Title: rpl-24 – Large ribosomal subunit protein eL24 in Caenorhabditis elegans

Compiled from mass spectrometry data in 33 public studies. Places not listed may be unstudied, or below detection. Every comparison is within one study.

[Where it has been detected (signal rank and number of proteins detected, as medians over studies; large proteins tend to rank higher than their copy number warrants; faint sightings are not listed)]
* whole worm — #38 of 1400 (1 study)
* adult worm — #49 of 2100 (1 study)
* whole body — #110 of 5100 (9 studies, middle half 80 to 180)
* L4 larva — #110 of 3800 (2 studies, 56 to 170)
* young adult — #170 of 4900 (3 studies, 130 to 650)
* whole organism — #150 of 3800 (7 studies, 79 to 550)
* gonad — #120 of 2500 (1 study)
* germline — #68 of 720 (1 study)
* whole animal — #180 of 4700 (4 studies, 110 to 740)
* gravid adult — #160 of 3400 (1 study)
* embryo — #130 of 1900 (1 study)
* larva — #210 of 3300 (1 study)
* intestine — #180 of 2100 (1 study)
* dauer larva — #680 of 3100 (1 study)

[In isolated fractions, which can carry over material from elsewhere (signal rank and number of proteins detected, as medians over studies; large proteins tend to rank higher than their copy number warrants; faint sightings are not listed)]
* L4 larva, mitochondria — #32 of 5900 (1 study)
* whole animal, polysomes — #45 of 2900 (1 study)
* whole animal, insoluble fraction — #65 of 3900 (1 study)
* whole-animal lysate, soluble fraction — #290 of 4000 (1 study)
* larva, soluble fraction — #180 of 790 (1 study)
* whole-animal lysate, insoluble fraction — #390 of 2700 (1 study)

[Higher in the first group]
* single whole aged Caenorhabditis elegans worms; mobility class C vs mobility class B: 1.5-fold (n=10)
* whole daf-2(e1370) mutant Caenorhabditis elegans larvae; L3 larvae (exiting dauer) vs dauer larvae: 5.4-fold (n=3)
* insoluble fraction of lysate from non-synchronized hsp-17 deletion Caenorhabditis elegans heated at 37 °C; added Hsp16.2 vs no added chaperone: 4.9-fold (n=4)
* insoluble fraction of lysate from non-synchronized hsp-17 deletion Caenorhabditis elegans heated at 37 °C; added Sip1 vs no added chaperone: 1.8-fold (n=4)

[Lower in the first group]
* single whole adult Caenorhabditis elegans worms; adult day 10 vs adult day 1: 4.7-fold (n=10)
* single whole adult Caenorhabditis elegans worms; adult day 5 vs adult day 1: 5.4-fold (n=11)
* insoluble protein aggregates from Caenorhabditis elegans; day 6 vs day 0, wild type: 1.6-fold (n=3)
* soluble fraction of lysate from non-synchronized hsp-17 deletion Caenorhabditis elegans heated at 37 °C; added Hsp17 vs no added chaperone: 1.5-fold (n=4)
* whole adult C. elegans worms; day 5 vs day 1 of adulthood, wild type: 2.4-fold (n=4)
* whole adult C. elegans worms; day 15 vs day 1 of adulthood, wild type: 4.8-fold (n=4)
* whole adult Caenorhabditis elegans worms fed E. coli HT115; adult day 12 vs adult day 2, both control RNAi: 2-fold (n=5)
* whole 4-day-old adult Caenorhabditis elegans EG1285 unc-47p::GFP GABAergic reporter worms; 200 µg/mL silica nanoparticles vs water mock control: 1.8-fold (n=6)
* whole wild-type Caenorhabditis elegans worms grown on E. coli; metformin (100 mM) vs untreated, in wild-type worms: 1.5-fold (n=3)